**Sec63 RE14391p, Drosophila melanogaster [Q9VS57]**

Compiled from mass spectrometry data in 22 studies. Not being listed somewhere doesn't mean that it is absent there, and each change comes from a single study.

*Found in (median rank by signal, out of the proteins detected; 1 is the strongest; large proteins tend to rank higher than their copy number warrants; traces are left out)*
• male accessory gland  #91 of 1500 (1 study)
• S2R+ cells  #890 of 4200 (1 study)
• prepupa  #1200 of 6900 (1 study)
• larva  #1100 of 5100 (2 studies, 730 to 1400)
• testis  #1300 of 5700 (1 study)
• midgut  #770 of 1900 (2 studies, 650 to 880)
• whole body  #1100 of 3100 (3 studies, 1100 to 1600)
• embryo  #860 of 1600 (1 study)
• flight muscle  #1100 of 2200 (1 study)
• head  #1900 of 5300 (3 studies, 1800 to 2000)
• female reproductive tract  #1100 of 1700 (1 study)

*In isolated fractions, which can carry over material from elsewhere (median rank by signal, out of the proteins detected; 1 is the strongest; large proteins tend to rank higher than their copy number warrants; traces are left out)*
• S2 cells, lipid droplets  #240 of 4100 (1 study)
• L2-4 cells, final pellet  #290 of 3300 (1 study)
• L2-4 cells, membranes  #860 of 3900 (1 study)
• embryo, nucleus  #890 of 3600 (1 study)
• Kc167 cells, nucleus  #980 of 3600 (1 study)

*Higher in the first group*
• Drosophila S2R+ cells | Fl(2)d knockdown vs lacZ control knockdown | 1.7× (n=4)

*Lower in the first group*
• whole Drosophila melanogaster flies | germ-free vs conventionally reared | 5.7× (n=3)

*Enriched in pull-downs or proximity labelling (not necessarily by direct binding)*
• NeutrAvidin pull-downs of biotinylated proteins from fat body of Drosophila melanogaster larvae 6 h after wing imaginal disc ablation | Golgi Mgat2-TurboID vs cytosolic V5-TurboID labeling | 2.2× (n=3)
• NeutrAvidin pull-downs of biotinylated proteins from fat body of Drosophila melanogaster larvae 6 h after wing imaginal disc ablation | Golgi Mgat2-TurboID vs lacZ without TurboID | 3.6× (n=3)
• NeutrAvidin pull-downs of biotinylated proteins from fat body of Drosophila melanogaster larvae 0 h after wing imaginal disc ablation | Golgi Mgat2-TurboID vs cytosolic V5-TurboID labeling | 2.2× (n=3)
• NeutrAvidin pull-downs of biotinylated proteins from fat body of Drosophila melanogaster larvae 0 h after wing imaginal disc ablation | Golgi Mgat2-TurboID vs lacZ without TurboID | 2.5× (n=3); this study has 2 more such comparisons
• oligo-dT polyA+ RNA pull-downs from Drosophila S2 cells | UV crosslinked vs non-crosslinked | 5.3× (n=3)
• streptavidin pull-downs of biotinylated proteins from Drosophila S2 cells | dSTING-MiniTurbo pull-down vs EGFP control | 2.3× (n=6)

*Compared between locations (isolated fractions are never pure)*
• Drosophila melanogaster | jump muscle vs flight muscle | 1.8× higher (n=2)